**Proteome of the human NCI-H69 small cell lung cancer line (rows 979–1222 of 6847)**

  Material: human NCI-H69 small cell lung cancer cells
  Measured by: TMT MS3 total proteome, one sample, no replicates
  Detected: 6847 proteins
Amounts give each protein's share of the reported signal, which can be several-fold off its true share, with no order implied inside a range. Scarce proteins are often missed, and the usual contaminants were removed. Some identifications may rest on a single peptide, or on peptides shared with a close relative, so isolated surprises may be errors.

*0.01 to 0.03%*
Gene,Name
ABCD3,ATP-binding cassette sub-family D member 3
ABCE1,ATP-binding cassette sub-family E member 1
ACAT1,"Acetyl-CoA acetyltransferase, mitochondrial"
ACSL3,Fatty acid CoA ligase Acsl3
AGPAT4,1-acyl-sn-glycerol-3-phosphate acyltransferase delta
ALDH18A1,Delta-1-pyrroline-5-carboxylate synthase
ALDH6A1,"Methylmalonate-semialdehyde/malonate-semialdehyde dehydrogenase [acylating], mitochondrial"
ANKHD1,Ankyrin repeat and KH domain-containing protein 1
AP2A1,AP-2 complex subunit alpha-1
AP3S1,AP-3 complex subunit sigma-1
ATP5PB,"ATP synthase peripheral stalk subunit b, mitochondrial"
ATP6V1B2,"V-type proton ATPase subunit B, brain isoform"
ATP6V1C1,V-type proton ATPase subunit C 1
B2M,Beta-2-microglobulin
BCAP31,B-cell receptor-associated protein 31
BOLA2,BolA-like protein 2
BPTF,Nucleosome-remodeling factor subunit BPTF
BTF3,Transcription factor BTF3
CARM1,Histone-arginine methyltransferase CARM1
CARS2,"Probable cysteine--tRNA ligase, mitochondrial"
CCDC134,Coiled-coil domain-containing protein 134
CCDC86,Coiled-coil domain-containing protein 86
CCS,Copper chaperone for superoxide dismutase
CDC5L,Cell division cycle 5-like protein
CDK4,Cyclin-dependent kinase 4
CDK7,Cyclin-dependent kinase 7
CHCHD3,MICOS complex subunit MIC19
CHERP,Calcium homeostasis endoplasmic reticulum protein
CLINT1,Clathrin interactor 1
COLGALT1,Procollagen galactosyltransferase 1
COMT,Catechol O-methyltransferase
COPG2,Coatomer subunit gamma-2
COQ5,"2-methoxy-6-polyprenyl-1,4-benzoquinol methylase, mitochondrial"
CPD,Carboxypeptidase D
CPNE1,Copine-1
CSTB,Cystatin-B
CTNNA1,Catenin alpha-1
CXADR,Coxsackievirus and adenovirus receptor
CYRIB,CYFIP-related Rac1 interactor B
DBR1,Lariat debranching enzyme
DCAF7,DDB1- and CUL4-associated factor 7
DCTN2,Dynactin subunit 2
DCX,Neuronal migration protein doublecortin
DCXR,L-xylulose reductase
DDX6,Probable ATP-dependent RNA helicase DDX6
DHCR7,7-dehydrocholesterol reductase
DHFR2,"Dihydrofolate reductase 2, mitochondrial"
DIDO1,Death-inducer obliterator 1
DMXL1,DmX-like protein 1
DMXL2,DmX-like protein 2
DNM1L,Dynamin-1-like protein
DYNC1LI1,Cytoplasmic dynein 1 light intermediate chain 1
ECH1,"Delta(3,5)-Delta(2,4)-dienoyl-CoA isomerase, mitochondrial"
EGLN1,Egl nine homolog 1
EHMT2,Histone-lysine N-methyltransferase EHMT2
EIF2A,Eukaryotic translation initiation factor 2A
EIF3I,Eukaryotic translation initiation factor 3 subunit I
EIF5A,Eukaryotic translation initiation factor 5A-1
EIF5B,Eukaryotic translation initiation factor 5B
ENPP4,Bis(5'-adenosyl)-triphosphatase ENPP4
ERH,Enhancer of rudimentary homolog
ERP29,Endoplasmic reticulum resident protein 29
EXOSC10,Exosome complex component 10
FAM111B,Serine protease FAM111B
FANCI,Fanconi anemia group I protein
FAU,Ubiquitin-like FUBI-ribosomal protein eS30 fusion protein
FIP1L1,Pre-mRNA 3'-end-processing factor FIP1
FKBP15,FK506-binding protein 15
FMR1,Fragile X messenger ribonucleoprotein 1
FUS,RNA-binding protein FUS
FXR1,RNA-binding protein FXR1
FXR2,RNA-binding protein FXR2
G3BP1,Ras GTPase-activating protein-binding protein 1
G3BP2,Ras GTPase-activating protein-binding protein 2
GNA11,Guanine nucleotide-binding protein subunit alpha-11
GNB4,Guanine nucleotide-binding protein subunit beta-4
GOLGA3,Golgin subfamily A member 3
GPKOW,G-patch domain and KOW motifs-containing protein
GRPEL2,"GrpE protein homolog 2, mitochondrial"
GTF2F2,General transcription factor IIF subunit 2
HADH,"Hydroxyacyl-coenzyme A dehydrogenase, mitochondrial"
HARS1,"Histidine--tRNA ligase, cytoplasmic"
HDAC1,Histone deacetylase 1
HK1,Hexokinase-1
HNRNPA2B1,Heterogeneous nuclear ribonucleoproteins A2/B1
HNRNPL,Heterogeneous nuclear ribonucleoprotein L
HNRNPLL,Heterogeneous nuclear ribonucleoprotein L-like
HOOK1,Protein Hook homolog 1
HSD17B10,3-hydroxyacyl-CoA dehydrogenase type-2
IK,Protein Red
ILF2,Interleukin enhancer-binding factor 2
KIF13B,Kinesin-like protein KIF13B
KMT2A,Histone-lysine N-methyltransferase 2A
KPNA3,Importin subunit alpha-4
KRI1,Protein KRI1 homolog
KRT18,"Keratin, type I cytoskeletal 18"
LAMC1,Laminin subunit gamma-1
LARP7,La-related protein 7
LCMT1,Leucine carboxyl methyltransferase 1
LNPK,Endoplasmic reticulum junction formation protein lunapark
LPCAT3,Lysophospholipid acyltransferase 5
LRRC59,Leucine-rich repeat-containing protein 59
MANF,Mesencephalic astrocyte-derived neurotrophic factor
MAP1S,Microtubule-associated protein 1S
MAP2K2,Dual specificity mitogen-activated protein kinase kinase 2
MIA2,Melanoma inhibitory activity protein 2
MORC3,MORC family CW-type zinc finger protein 3
MRI1,Methylthioribose-1-phosphate isomerase
MRPL15,Large ribosomal subunit protein uL15m
MRPL21,Large ribosomal subunit protein bL21m
MRPL32,Large ribosomal subunit protein bL32m
MRPL40,Large ribosomal subunit protein mL40
MRPS22,Small ribosomal subunit protein mS22
MSMO1,Methylsterol monooxygenase 1
MTAP,S-methyl-5'-thioadenosine phosphorylase
MTCL1,Microtubule cross-linking factor 1
MTCL3,Microtubule cross-linking factor 3
MTHFD2,"Bifunctional methylenetetrahydrofolate dehydrogenase/cyclohydrolase, mitochondrial"
MTOR,Serine/threonine-protein kinase mTOR
MYO1D,Unconventional myosin-Id
NACA,"Nascent polypeptide-associated complex subunit alpha, muscle-specific form"
NBN,Nibrin
NCAPD3,Condensin-2 complex subunit D3
NCAPG,Condensin complex subunit 3
NCKAP1,Nck-associated protein 1
NDC80,Kinetochore protein NDC80 homolog
NDUFA5,NADH dehydrogenase [ubiquinone] 1 alpha subcomplex subunit 5
NDUFV1,"NADH dehydrogenase [ubiquinone] flavoprotein 1, mitochondrial"
NELFE,Negative elongation factor E
NOP2,28S rRNA (cytosine(4447)-C(5))-methyltransferase
NPLOC4,Nuclear protein localization protein 4 homolog
NSRP1,Nuclear speckle splicing regulatory protein 1
NUP160,Nuclear pore complex protein Nup160
NUP43,Nucleoporin Nup43
NXF1,Nuclear RNA export factor 1
OGT,UDP-N-acetylglucosamine--peptide N-acetylglucosaminyltransferase 110 kDa subunit
OTUB1,Ubiquitin thioesterase OTUB1
OTULIN,Ubiquitin thioesterase otulin
PAFAH1B1,Platelet-activating factor acetylhydrolase IB subunit beta
PAK2,Serine/threonine-protein kinase PAK 2
PARK7,Parkinson disease protein 7
PCBP1,Poly(rC)-binding protein 1
PDIA6,Protein disulfide-isomerase A6
PDLIM5,PDZ and LIM domain protein 5
PGM2,Phosphopentomutase
PGM2L1,"Glucose 1,6-bisphosphate synthase"
PHB2,Prohibitin-2
PIK3C2A,Phosphatidylinositol 4-phosphate 3-kinase C2 domain-containing subunit alpha
PIK3C3,Phosphatidylinositol 3-kinase catalytic subunit type 3
POGLUT2,Protein O-glucosyltransferase 2
POR,NADPH--cytochrome P450 reductase
PPID,Peptidyl-prolyl cis-trans isomerase D
PPM1A,Protein phosphatase 1A
PPP1R10,Serine/threonine-protein phosphatase 1 regulatory subunit 10
PPP2R1B,Serine/threonine-protein phosphatase 2A 65 kDa regulatory subunit A beta isoform
PPP2R2A,Serine/threonine-protein phosphatase 2A 55 kDa regulatory subunit B alpha isoform
PRKCG,Protein kinase C gamma type
PRPF40A,Pre-mRNA-processing factor 40 homolog A
PRRC1,Protein PRRC1
PSAP,Prosaposin
PSMA3,Proteasome subunit alpha type-3
PSMA4,Proteasome subunit alpha type-4
PSMB3,Proteasome subunit beta type-3
PSMD14,26S proteasome non-ATPase regulatory subunit 14
PSME1,Proteasome activator complex subunit 1
PSME3,Proteasome activator complex subunit 3
PTK2,Focal adhesion kinase 1
PTPN1,Tyrosine-protein phosphatase non-receptor type 1
PUM1,Pumilio homolog 1
PUS1,Pseudouridylate synthase 1 homolog
PYCR1,"Pyrroline-5-carboxylate reductase 1, mitochondrial"
RAB3GAP1,Rab3 GTPase-activating protein catalytic subunit
RAB3IP,Rab-3A-interacting protein
RAB8B,Ras-related protein Rab-8B
RABEP1,Rab GTPase-binding effector protein 1
RABGAP1,Rab GTPase-activating protein 1
RABGGTA,Geranylgeranyl transferase type-2 subunit alpha
RAD21,Double-strand-break repair protein rad21 homolog
RALY,RNA-binding protein Raly
RANBP3,Ran-binding protein 3
RBBP7,Histone-binding protein RBBP7
RDH11,Retinol dehydrogenase 11
RELCH,RAB11-binding protein RELCH
RHOT2,Mitochondrial Rho GTPase 2
RPL36A,Large ribosomal subunit protein eL42
RPL7A,Large ribosomal subunit protein eL8
RPLP2,Large ribosomal subunit protein P2
RPS12,Small ribosomal subunit protein eS12
RPS18,Small ribosomal subunit protein uS13
RPS5,Small ribosomal subunit protein uS7
RRS1,Ribosome biogenesis regulatory protein homolog
RSBN1L,Lysine-specific demethylase RSBN1L
RSL1D1,Ribosomal L1 domain-containing protein 1
RTF1,RNA polymerase-associated protein RTF1 homolog
SAMM50,Sorting and assembly machinery component 50 homolog
SCAMP1,Secretory carrier-associated membrane protein 1
SEC24A,Protein transport protein Sec24A
SEPTIN2,Septin-2
SEPTIN3,Neuronal-specific septin-3
SEPTIN4,Septin-4
SEPTIN7,Septin-7
SEPTIN8,Septin-8
SERPINI1,Neuroserpin
SF3B5,Splicing factor 3B subunit 5
SLC12A2,Solute carrier family 12 member 2
SLC25A1,"Tricarboxylate transport protein, mitochondrial"
SLC25A19,Mitochondrial thiamine pyrophosphate carrier
SMN1,Survival motor neuron protein
SNX2,Sorting nexin-2
SNX6,Sorting nexin-6
SRSF3,Serine/arginine-rich splicing factor 3
STAG2,Cohesin subunit SA-2
SUCLG1,"Succinate--CoA ligase [ADP/GDP-forming] subunit alpha, mitochondrial"
SUPT5H,Transcription elongation factor SPT5
SUPT6H,Transcription elongation factor SPT6
TBCB,Tubulin-folding cofactor B
TBL3,Transducin beta-like protein 3
TES,Testin
THAP12,52 kDa repressor of the inhibitor of the protein kinase
TIPRL,TIP41-like protein
TM9SF3,Transmembrane 9 superfamily member 3
TMX1,Thioredoxin-related transmembrane protein 1
TRIM33,E3 ubiquitin-protein ligase TRIM33
TRMT1,tRNA (guanine(26)-N(2))-dimethyltransferase
TRRAP,Transformation/transcription domain-associated protein
TSFM,"Elongation factor Ts, mitochondrial"
TTC1,Tetratricopeptide repeat protein 1
TUBB,Tubulin beta chain
TUBGCP2,Gamma-tubulin complex component 2
UBA3,NEDD8-activating enzyme E1 catalytic subunit
UHRF2,E3 ubiquitin-protein ligase UHRF2
UMPS,Uridine 5'-monophosphate synthase
UQCRB,Cytochrome b-c1 complex subunit 7
USP39,Ubiquitin carboxyl-terminal hydrolase 39
VAT1,Synaptic vesicle membrane protein VAT-1 homolog
VPS29,Vacuolar protein sorting-associated protein 29
VPS50,Syndetin
WDR3,WD repeat-containing protein 3
YTHDF3,YTH domain-containing family protein 3
ZC3H11A,Zinc finger CCCH domain-containing protein 11A
ZC3H7A,Zinc finger CCCH domain-containing protein 7A
ZNF638,Zinc finger protein 638
ZNF830,Zinc finger protein 830
ZW10,Centromere/kinetochore protein zw10 homolog